== TGGT1_289650 PEP-carboxykinase I, Toxoplasma gondii ==

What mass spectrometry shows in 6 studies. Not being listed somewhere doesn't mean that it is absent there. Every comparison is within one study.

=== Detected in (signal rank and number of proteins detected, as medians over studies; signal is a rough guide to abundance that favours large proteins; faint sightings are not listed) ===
cultured cells — no. 140 of 2600 (1 study)
tachyzoites — no. 180 of 4400 (3 studies, 110 to 260)

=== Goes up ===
cultured human cells; Toxoplasma gondii infection vs uninfected: quantified only in infected (n=6)

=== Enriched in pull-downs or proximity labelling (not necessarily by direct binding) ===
anti-HA immunoprecipitations from Toxoplasma gondii tachyzoites; SDHB-HA pull-down vs QCR2-HA pull-down: 2.2-fold (n=4)